## XP_023493776.1 serine protease HTRA1, Equus caballus

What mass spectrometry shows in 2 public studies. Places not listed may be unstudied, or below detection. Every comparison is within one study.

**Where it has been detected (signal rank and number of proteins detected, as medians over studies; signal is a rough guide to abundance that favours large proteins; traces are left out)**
- conceptus | #400 of 730 (1 study)

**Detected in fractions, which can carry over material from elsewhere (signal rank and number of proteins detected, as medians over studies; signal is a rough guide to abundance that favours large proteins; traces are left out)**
- uterine fluid, extracellular vesicles | #200 of 950 (1 study)

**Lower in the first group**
- embryos of light-breed mares | day 12 vs day 10 of gestation | quantified only in Day 10 (n=5)